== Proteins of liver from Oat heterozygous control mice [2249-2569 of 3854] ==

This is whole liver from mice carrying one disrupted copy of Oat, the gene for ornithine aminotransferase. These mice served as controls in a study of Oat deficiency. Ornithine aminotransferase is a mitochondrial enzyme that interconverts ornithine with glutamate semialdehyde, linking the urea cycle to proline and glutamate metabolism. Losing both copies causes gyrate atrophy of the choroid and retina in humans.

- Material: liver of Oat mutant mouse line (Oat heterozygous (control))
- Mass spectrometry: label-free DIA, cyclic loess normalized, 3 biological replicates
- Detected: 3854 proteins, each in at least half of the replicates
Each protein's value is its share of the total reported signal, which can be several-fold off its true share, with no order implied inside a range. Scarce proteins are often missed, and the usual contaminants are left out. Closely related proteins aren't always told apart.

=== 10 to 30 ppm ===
ATP-binding cassette sub-family B member 6 (Abcb6) [Q9DC29]; Broad substrate specificity ATP-binding cassette transporter ABCG2 (Abcg2) [Q7TMS5]; Acyl-coenzyme A thioesterase 2, mitochondrial (Acot2) [Q9QYR9]; Malonate--CoA ligase ACSF3, mitochondrial (Acsf3) [Q3URE1]; Aryl-hydrocarbon-interacting protein-like 1 (Aipl1) [Q924K1]; Protein AMBP (Ambp) [Q07456]; Rabankyrin-5 (Ankfy1) [Q810B6]; AP-3 complex subunit beta-2 (Ap3b2) [Q9JME5]; Amyloid beta precursor like protein 2 (Aplp2) [Q06335]; Rho GTPase-activating protein 1 (Arhgap1) [Q5FWK3]; Splicing regulator ARVCF (Arvcf) [P98203]; Tether containing UBX domain for GLUT4 (Aspscr1) [Q8VBT9]; V-type proton ATPase subunit C 1 (Atp6v1c1) [Q9Z1G3]; Biglycan (Bgn) [P28653]; Calsequestrin-1 (Casq1) [O09165]; Cell division cycle and apoptosis regulator protein 1 (Ccar1) [Q8CH18]; Coiled-coil domain-containing protein 22 (Ccdc22) [Q9JIG7]; Cingulin (Cgn) [P59242]; Chromodomain-helicase-DNA-binding protein 4 (Chd4) [Q6PDQ2]; Calmin (Clmn) [Q8C5W0]; Copine-1 (Cpne1) [Q8C166]; Cleavage and polyadenylation specificity factor subunit 6 (Cpsf6) [Q6NVF9]; Dihydropyrimidinase-related protein 1 (Crmp1) [P97427]; NADH-cytochrome b5 reductase 1 (Cyb5r1) [Q9DB73]; Cytochrome P450 CYP4F15 (Cyp4f15) [Q99N18]; CYFIP-related Rac1 interactor B (Cyrib) [Q921M7].
Putative hydrolase DDAH2 (Ddah2) [Q99LD8]; ATP-dependent RNA helicase DDX39A (Ddx39a) [Q8VDW0]; Dihydropyrimidinase-related protein 5 (Dpysl5) [Q9EQF6]; D-aminoacyl-tRNA deacylase 2 (Dtd2) [Q8BHA3]; Translation initiation factor eIF2B subunit delta (Eif2b4) [Q61749]; Ectonucleotide pyrophosphatase/phosphodiesterase family member 1 (Enpp1) [P06802]; Epithelial cell adhesion molecule (Epcam) [Q99JW5]; Ethanolamine kinase 2 (Etnk2) [A7MCT6]; Exosome complex component RRP45 (Exosc9) [Q9JHI7]; Low affinity immunoglobulin gamma Fc region receptor II (Fcgr2) [P08101]; Squalene synthase (Fdft1) [P53798]; Four and a half LIM domains protein 1 (Fhl1) [P97447]; Fucose mutarotase (Fuom) [Q8R2K1]; FYVE and coiled-coil domain-containing protein 1 (Fyco1) [Q8VDC1]; GTPase-activating protein and VPS9 domain-containing protein 1 (Gapvd1) [Q6PAR5]; Golgi-specific brefeldin A-resistance guanine nucleotide exchange factor 1 (Gbf1) [Q6DFZ1]; Gamma-glutamylaminecyclotransferase (Ggact) [Q923B0]; Cytokine-like nuclear factor N-PAC (Glyr1) [Q922P9]; Guanine nucleotide-binding protein G(I)/G(S)/G(T) subunit beta-1 (Gnb1) [P62874]; Guanine nucleotide-binding protein G(I)/G(S)/G(T) subunit beta-2 (Gnb2) [P62880]; Rhodopsin kinase GRK1 (Grk1) [Q9WVL4]; General transcription factor II-I (Gtf2i) [Q9ESZ8]; Beta-hexosaminidase subunit alpha (Hexa) [P29416]; High mobility group protein B3 (Hmgb3) [O54879]; Heat shock 70 kDa protein 1-like (Hspa1l) [P16627]; Basement membrane-specific heparan sulfate proteoglycan core protein (Hspg2) [Q05793].
Probable gluconokinase (Idnk) [Q8R0J8]; Immunoglobulin kappa constant (Igkc) [P01837]; Immunoglobulin kappa chain variable 6-25 (Igkv6-25) [A0A140T8N7]; Integrin alpha-5 (Itga5) [P11688]; Intersectin-1 (Itsn1) [Q9Z0R4]; LanC-like protein 2 (Lancl2) [Q9JJK2]; Lipopolysaccharide-responsive and beige-like anchor protein (Lrba) [Q9ESE1]; Tyrosine-protein kinase Lyn (Lyn) [P25911]; Microtubule-associated protein 2 (Map2) [P20357]; Dual specificity mitogen-activated protein kinase kinase 1 (Map2k1) [P31938]; Dual specificity mitogen-activated protein kinase kinase 3 (Map2k3) [O09110]; Microtubule-associated protein 6 (Map6) [Q7TSJ2]; Mitogen-activated protein kinase 1 (Mapk1) [P63085]; Methyl-CpG-binding protein 2 (Mecp2) [Q9Z2D6]; Large ribosomal subunit protein bL21m (Mrpl21) [Q9D1N9]; Large ribosomal subunit protein mL49 (Mrpl49) [Q9CQ40]; Small ribosomal subunit protein bS21m (Mrps21) [P58059]; Small ribosomal subunit protein mS22 (Mrps22) [Q9CXW2]; Metastasis-associated protein MTA2 (Mta2) [Q9R190]; Monofunctional C1-tetrahydrofolate synthase, mitochondrial (Mthfd1l) [Q3V3R1]; Myelin expression factor 2 (Myef2) [Q8C854]; N-alpha-acetyltransferase 11 (Naa11) [Q3UX61]; Nucleosome assembly protein 1-like 4 (Nap1l4) [Q78ZA7]; Neuroblastoma-amplified sequence (Nbas) [E9Q411]; SH2/SH3 adapter protein Nck1 (Nck1) [Q99M51]; NADH dehydrogenase [ubiquinone] 1 alpha subcomplex assembly factor 2 (Ndufaf2) [Q59J78].
Adaptin ear-binding coat-associated protein 1 (Necap1) [Q9CR95]; E3 ubiquitin-protein ligase NEDD4-like (Nedd4l) [Q8CFI0]; Neurolysin, mitochondrial (Nln) [Q91YP2]; N-acetylneuraminate lyase (Npl) [Q9DCJ9]; ADP-sugar pyrophosphatase (Nudt5) [Q9JKX6]; Protein numb homolog (Numb) [Q9QZS3]; Oxysterol-binding protein-related protein 1 (Osbpl1a) [Q91XL9]; Oxidation resistance protein 1 (Oxr1) [Q4KMM3]; Polyadenylate-binding protein-interacting protein 1 (Paip1) [Q8VE62]; Palladin (Palld) [Q9ET54]; Phosducin (Pdc) [Q9QW08]; Sister chromatid cohesion protein PDS5 homolog A (Pds5a) [Q6A026]; Peroxisomal biogenesis factor 19 (Pex19) [Q8VCI5]; Prefoldin subunit 2 (Pfdn2) [O70591]; ATP-dependent 6-phosphofructokinase, platelet type (Pfkp) [Q9WUA3]; Phosphatidylinositol 4-kinase alpha (Pi4ka) [E9Q3L2]; Group XIIB secretory phospholipase A2-like protein (Pla2g12b) [Q99P27]; Bifunctional polynucleotide phosphatase/kinase (Pnkp) [Q9JLV6]; Pancreatic triacylglycerol lipase (Pnlip) [Q6P8U6]; DNA-directed RNA polymerase II subunit RPB2 (Polr2b) [Q8CFI7]; Prolargin (Prelp) [Q9JK53]; 5'-AMP-activated protein kinase subunit gamma-1 (Prkag1) [O54950]; cAMP-dependent protein kinase type I-beta regulatory subunit (Prkar1b) [P12849]; Phosphatidylglycerophosphatase and protein-tyrosine phosphatase 1 (Ptpmt1) [Q66GT5]; Tyrosine-protein phosphatase non-receptor type 23 (Ptpn23) [Q6PB44]; RNA-binding protein 25 (Rbm25) [B2RY56].
Large ribosomal subunit protein eL42 (Rpl36a) [P83882]; Ras-related GTP-binding protein C (Rragc) [Q99K70]; Ras suppressor protein 1 (Rsu1) [Q01730]; Protein RUFY3 (Rufy3) [Q9D394]; Scaffold attachment factor B1 (Safb) [D3YXK2]; Serine--tRNA ligase, mitochondrial (Sars2) [Q9JJL8]; Leukocyte elastase inhibitor (Serpinb9) [O08797]; Actin-histidine N-methyltransferase (Setd3) [Q91WC0]; Small glutamine-rich tetratricopeptide repeat-containing protein alpha (Sgta) [Q8BJU0]; Sialate O-acetylesterase (Siae) [P70665]; Excitatory amino acid transporter 2 (Slc1a2) [P43006]; Solute carrier family 2, facilitated glucose transporter member 9 (Slc2a9) [Q3T9X0]; SWI/SNF-related matrix-associated actin-dependent regulator of chromatin subfamily E member 1 (Smarce1) [O54941]; Sterol O-acyltransferase 2 (Soat2) [O88908]; Signal recognition particle receptor subunit alpha (Srpra) [Q9DBG7]; Serine/arginine-rich splicing factor 10 (Srsf10) [Q9R0U0]; Syntaxin-7 (Stx7) [O70439]; Synaptotagmin-5 (Syt5) [Q9R0N5]; Transgelin (Tagln) [P37804]; TBC1 domain family member 15 (Tbc1d15) [Q9CXF4]; Nucleolysin TIAR (Tial1) [P70318]; TLC domain-containing protein 2 (Tlcd2) [Q8VC26]; Transmembrane protein 126A (Tmem126a) [Q9D8Y1]; Protein kish-A (Tmem167a) [Q9CR64]; Toll-interacting protein (Tollip) [Q9QZ06]; Mitochondrial import receptor subunit TOM40 homolog (Tomm40) [Q9QYA2].
Tumor necrosis factor receptor type 1-associated DEATH domain protein (Tradd) [Q3U0V2]; Tripartite motif-containing protein 2 (Trim2) [Q9ESN6]; Ubiquitin conjugation factor E4 A (Ube4a) [E9Q735]; Ubiquitin-fold modifier-conjugating enzyme 1 (Ufc1) [Q9CR09]; UDP-glucuronosyltransferase (Ugt2b37) [Q8VCN3]; VPS35 endosomal protein-sorting factor-like (Vps35l) [Q8BWQ6]; Vacuolar protein sorting-associated protein 45 (Vps45) [P97390]; Actin nucleation-promoting factor WASL (Wasl) [Q91YD9]; YTH domain-containing family protein 3 (Ythdf3) [Q8BYK6].

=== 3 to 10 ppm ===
ATP-binding cassette sub-family C member 3 (Abcc3) [B2RX12]; ATP-binding cassette sub-family G member 5 (Abcg5) [Q99PE8]; Protein ABHD15 (Abhd15) [Q5F2F2]; Monoacylglycerol lipase ABHD6 (Abhd6) [Q8R2Y0]; Acyl-coenzyme A thioesterase 9, mitochondrial (Acot9) [Q9R0X4]; ADP-dependent glucokinase (Adpgk) [Q8VDL4]; Proteasomal ubiquitin receptor ADRM1 (Adrm1) [Q9JKV1]; A-kinase anchor protein 12 (Akap12) [Q9WTQ5]; Amphiphysin (Amph) [Q7TQF7].
Ankyrin-2 (Ank2) [Q8C8R3]; AP-2 complex subunit sigma (Ap2s1) [P62743]; Apolipoprotein A-V (Apoa5) [Q8C7G5]; Aquaporin-4 (Aqp4) [P55088]; ADP-ribosylation factor GTPase-activating protein 1 (Arfgap1) [Q9EPJ9]; Rho guanine nucleotide exchange factor 1 (Arhgef1) [Q61210]; ADP-ribosylation factor-like protein 8B (Arl8b) [Q9CQW2]; Sodium/potassium-transporting ATPase subunit alpha-2 (Atp1a2) [Q6PIE5]; V-type proton ATPase subunit D (Atp6v1d) [P57746].
Barrier-to-autointegration factor (Banf1) [O54962]; Basal cell adhesion molecule (Bcam) [Q9R069]; Bcl-2-associated transcription factor 1 (Bclaf1) [Q8K019]; Mitochondrial chaperone BCS1 (Bcs1l) [Q9CZP5]; Carbonic anhydrase 14 (Ca14) [Q9WVT6]; Voltage-dependent calcium channel subunit alpha-2/delta-1 (Cacna2d1) [O08532]; Caspase-8 (Casp8) [O89110]; Leukocyte surface antigen CD47 (Cd47) [Q61735]; Cadherin-1 (Cdh1) [P09803].
Cyclin-dependent kinase 5 (Cdk5) [P49615]; Chitinase-like protein 3 (Chil3) [O35744]; Creatine kinase S-type, mitochondrial (Ckmt2) [Q6P8J7]; CCR4-NOT transcription complex subunit 1 (Cnot1) [Q6ZQ08]; Collagen alpha-1(VI) chain (Col6a1) [Q04857]; COP9 signalosome complex subunit 5 (Cops5) [O35864]; Coronin-1A (Coro1a) [O89053]; Protein disulfide isomerase Creld2 (Creld2) [Q9CYA0]; Beta-crystallin A4 (Cryba4) [Q9JJV0].
Procathepsin L (Ctsl) [P06797]; Cullin-4B (Cul4b) [A2A432]; Drebrin-like protein (Dbnl) [Q62418]; DDB1- and CUL4-associated factor 8 (Dcaf8) [Q8N7N5]; DDRGK domain-containing protein 1 (Ddrgk1) [Q80WW9]; Nucleolar RNA helicase 2 (Ddx21) [Q9JIK5]; Protein diaphanous homolog 1 (Diaph1) [O08808]; DnaJ homolog subfamily B member 12 (Dnajb12) [Q9QYI4]; Protein EFR3 homolog A (Efr3a) [Q8BG67].
EH domain-containing protein 2 (Ehd2) [Q8BH64]; ER membrane protein complex subunit 4 (Emc4) [Q9CZX9]; Ephrin type-B receptor 2 (Ephb2) [P54763]; Oxaloacetate tautomerase Fahd2a, mitochondrial (Fahd2a) [Q3TC72]; FERM, ARHGEF and pleckstrin domain-containing protein 1 (Farp1) [F8VPU2]; Fc fragment of IgG-binding protein (Fcgbp) [E9Q0B5]; Protein flightless-1 homolog (Flii) [Q9JJ28]; FUN14 domain-containing protein 2 (Fundc2) [Q9D6K8]; Frataxin, mitochondrial (Fxn) [O35943].
RNA-binding protein FXR2 (Fxr2) [Q9WVR4]; Ras GTPase-activating protein-binding protein 2 (G3bp2) [P97379]; Galactose-1-phosphate uridylyltransferase (Galt) [Q03249]; Golgi to ER traffic protein 4 homolog (Get4) [Q9D1H7]; Glycolipid transfer protein domain-containing protein 2 (Gltpd2) [Q8K0R6]; Predicted gene 8909 (Gm8909) [G3UXE9]; Golgi autoantigen, golgin subfamily b, macrogolgin 1 (Golgb1) [E9PVZ8]; Glutathione peroxidase 2 (Gpx2) [Q9JHC0]; Guanylyl cyclase-activating protein 2 (Guca1b) [Q8VBV8].
Guanylate cyclase soluble subunit alpha-1 (Gucy1a1) [Q9ERL9]; Guanylate kinase (Guk1) [Q64520]; Histocompatibility 2, Q region locus 4 (H2-Q4) [Q8HWB2]; Signal peptide peptidase (Hm13) [Q9D8V0]; Heat shock factor-binding protein 1 (Hsbp1) [Q9CQZ1]; Heat shock protein beta-1 (Hspb1) [P14602]; Immunoglobulin-binding protein 1 (Igbp1) [Q61249]; Immunoglobulin kappa variable 10-95 (Igkv10-95) [A0A075B5L0]; Immunoglobulin kappa variable 3-7 (Igkv3-7) [A0A075B5N9].
Importin-4 (Ipo4) [Q8VI75]; Intelectin-1a (Itln1) [O88310]; Importin subunit alpha-5 (Kpna1) [Q60960]; Kinectin (Ktn1) [Q61595]; LIM domain only 7 (Lmo7) [E9PYF4]; Leucyl-cystinyl aminopeptidase (Lnpep) [Q8C129]; E3 ubiquitin-protein ligase listerin (Ltn1) [Q6A009]; Putative RNA-binding protein Luc7-like 1 (Luc7l) [Q9CYI4]; Cell growth-regulating nucleolar protein (Lyar) [Q08288].
m-AAA protease-interacting protein 1, mitochondrial (Maip1) [Q8BHE8]; Alpha-mannosidase 2C1 (Man2c1) [Q91W89]; Mitogen-activated protein kinase 14 (Mapk14) [P47811]; Microtubule-associated protein RP/EB family member 3 (Mapre3) [Q6PER3]; Myristoylated alanine-rich C-kinase substrate (Marcks) [P26645]; Methionine adenosyltransferase 2 subunit beta (Mat2b) [Q99LB6]; Meprin A subunit beta (Mep1b) [Q61847]; Molybdenum cofactor sulfurase (Mocos) [Q14CH1]; Protein MON2 homolog (Mon2) [Q80TL7].
MAGUK p55 subfamily member 2 (Mpp2) [Q9WV34]; Large ribosomal subunit protein uL4m (Mrpl4) [Q9DCU6]; Large ribosomal subunit protein bL9m (Mrpl9) [Q99N94]; Mitochondrial transcription rescue factor 1 (Mtres1) [Q9CQF4]; Protein MTSS 1 (Mtss1) [Q8R1S4]; Myosin-7 (Myh7) [Q91Z83]; Unconventional myosin-Va (Myo5a) [Q99104]; Myoferlin (Myof) [Q69ZN7]; N-alpha-acetyltransferase 50 (Naa50) [Q6PGB6].
Beta-soluble NSF attachment protein (Napb) [P28663]; Nuclear cap-binding protein subunit 1 (Ncbp1) [Q3UYV9]; Neurofascin (Nfasc) [Q810U3]; NFU1 iron-sulfur cluster scaffold homolog, mitochondrial (Nfu1) [Q9QZ23]; Protein Niban 1 (Niban1) [Q3UW53]; NPC intracellular cholesterol transporter 1 (Npc1) [O35604]; NPC1-like intracellular cholesterol transporter 1 (Npc1l1) [Q6T3U4]; Nucleoporin 205 (Nup205) [A0A0J9YUD5]; Succinyl-CoA:3-ketoacid coenzyme A transferase 1, mitochondrial (Oxct1) [Q9D0K2].
Oxidoreductase NAD-binding domain-containing protein 1 (Oxnad1) [Q8VE38]; Ig kappa chain V-V region HP R16.7 (P01644); Retinal rod rhodopsin-sensitive cGMP 3',5'-cyclic phosphodiesterase subunit delta (Pde6d) [O55057]; Astrocytic phosphoprotein PEA-15 (Pea15) [Q62048]; Peroxisomal membrane protein PEX14 (Pex14) [Q9R0A0]; Glucose 1,6-bisphosphate synthase (Pgm2l1) [Q8CAA7]; Phosphorylase b kinase regulatory subunit alpha, liver isoform (Phka2) [Q8BWJ3]; Phosphorylase b kinase regulatory subunit beta (Phkb) [Q7TSH2]; Phospholipid phosphatase 3 (Plpp3) [Q99JY8].
Protein phosphatase methylesterase 1 (Ppme1) [Q8BVQ5]; Serine/threonine-protein phosphatase 2A 56 kDa regulatory subunit (Ppp2r5d) [Q7TNL5]; Protein phosphatase 3 catalytic subunit alpha (Ppp3ca) [P63328]; Lysosomal Pro-X carboxypeptidase (Prcp) [Q7TMR0]; ribose-phosphate diphosphokinase (Prps1l1) [Q8C5R8]; Ribose-phosphate pyrophosphokinase 2 (Prps2) [Q9CS42]; Proteasome subunit beta type-7 (Psmb7) [P70195]; Proteasome activator complex subunit 4 (Psme4) [Q5SSW2]; Polypyrimidine tract-binding protein 2 (Ptbp2) [Q91Z31].
Ras-related protein Rab-3C (Rab3c) [P62823]; Rab3 GTPase-activating protein catalytic subunit (Rab3gap1) [Q80UJ7]; Ras-related protein Ral-A (Rala) [P63321]; RNA-binding protein with multiple splicing (Rbpms) [Q9WVB0]; RNA-binding protein with multiple splicing 2 (Rbpms2) [Q8VC52]; Protein RCC2 (Rcc2) [Q8BK67]; Rhodopsin (Rho) [P15409]; Replication protein A 70 kDa DNA-binding subunit (Rpa1) [Q8VEE4]; NAD(P)H oxidoreductase RTN4IP1, mitochondrial (Rtn4ip1) [Q924D0].
NAD(+) hydrolase SARM1 (Sarm1) [Q6PDS3]; Septin-10 (Septin10) [Q8C650]; Septin-11 (Septin11) [Q8C1B7]; Septin-8 (Septin8) [Q8CHH9]; Serine protease inhibitor A3C (Serpina3c) [P29621]; Pigment epithelium-derived factor (Serpinf1) [P97298]; Sideroflexin-5 (Sfxn5) [Q925N0]; Shootin-1 (Shtn1) [Q8K2Q9]; Single Ig IL-1-related receptor (Sigirr) [Q9JLZ8].
Sigma non-opioid intracellular receptor 1 (Sigmar1) [O55242]; NAD-dependent protein deacetylase sirtuin-2 (Sirt2) [Q8VDQ8]; NAD-dependent protein deacylase sirtuin-5, mitochondrial (Sirt5) [Q8K2C6]; Superkiller complex protein 8 (Skic8) [Q9ERF3]; Predicted gene, EG434674 (Slc22a28) [B2RT89]; Mitochondrial 2-oxodicarboxylate carrier (Slc25a21) [Q8BZ09]; Nucleotide sugar transporter SLC35D1 (Slc35d1) [A2AKQ0]; U5 small nuclear ribonucleoprotein 40 kDa protein (Snrnp40) [Q6PE01]; Spartin (Spart) [Q8R1X6].
Sphingosine kinase 2 (Sphk2) [Q9JIA7]; Serine/arginine repetitive matrix protein 1 (Srrm1) [Q52KI8]; Signal transducer and activator of transcription 5B (Stat5b) [P42232]; Syntaxin-3 (Stx3) [Q64704]; Syntaxin-binding protein 2 (Stxbp2) [Q64324]; Nesprin-1 (Syne1) [Q6ZWR6]; Synaptogyrin-1 (Syngr1) [O55100]; L-threonine aldolase (Tha1) [Q6XPS7]; Thrombospondin-1 (Thbs1) [P35441].
Acyl-coenzyme A thioesterase THEM4 (Them4) [Q3UUI3]; Transmembrane 6 superfamily member 2 (Tm6sf2) [Q8R1J1]; Transmembrane emp24 domain-containing protein 5 (Tmed5) [Q9CXE7]; Troponin C, skeletal muscle (Tnnc2) [P20801]; Transportin-1 (Tnpo1) [Q8BFY9]; Tubulin polymerization-promoting protein (Tppp) [Q7TQD2]; Trehalase (Treh) [Q9JLT2]; E3 ubiquitin-protein ligase TRIP12 (Trip12) [G5E870]; Tumor susceptibility gene 101 protein (Tsg101) [Q61187].
Translin-associated protein X (Tsnax) [Q9QZE7]; Tubulin--tyrosine ligase-like protein 12 (Ttll12) [Q3UDE2]; Tubulin alpha-8 chain (Tuba8) [Q9JJZ2]; Tubby-related protein 1 (Tulp1) [Q9Z273]; SUMO-conjugating enzyme UBC9 (Ube2i) [P63280]; Vesicle-associated membrane protein 3 (Vamp3) [P63024]; Synaptic vesicle membrane protein VAT-1 homolog-like (Vat1l) [Q80TB8]; Deubiquitinating protein VCPIP1 (Vcpip1) [Q8CDG3]; Vitronectin (Vtn) [P29788].
Zinc finger protein ZPR1 (Zpr1) [Q62384]; Zinc finger ZZ-type and EF-hand domain-containing protein 1 (Zzef1) [Q5SSH7].